== Otc Ornithine transcarbamylase, mitochondrial, Rattus norvegicus ==

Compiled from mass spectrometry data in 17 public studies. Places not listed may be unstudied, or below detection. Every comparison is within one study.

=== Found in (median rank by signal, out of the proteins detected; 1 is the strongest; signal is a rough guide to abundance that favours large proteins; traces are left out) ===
  primary hepatocytes; #15 of 2200 (1 study)
  liver; #30 of 3000 (14 studies, middle half 26 to 50)
  liver microtissues; #68 of 880 (1 study)

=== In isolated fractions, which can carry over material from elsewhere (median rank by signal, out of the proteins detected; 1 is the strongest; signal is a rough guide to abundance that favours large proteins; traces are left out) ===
  primary hepatocytes, culture medium; #70 of 720 (1 study)
  liver, microsomes; #440 of 5400 (1 study)

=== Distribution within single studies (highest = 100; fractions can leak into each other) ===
  liver 100, spleen 2, lung 1

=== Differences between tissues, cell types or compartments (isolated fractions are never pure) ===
  brain vs liver, in Rattus norvegicus: quantified only in liver (n=3)
  kidney vs lung, in Rattus norvegicus: 11x higher (n=8, technical repeats)
  kidney vs liver, in Rattus norvegicus: quantified only in liver (n=3)
  liver vs brain, in Rattus norvegicus: 8.7x higher (n=8, technical repeats)
  testis vs liver, in Rattus norvegicus: quantified only in liver (n=3)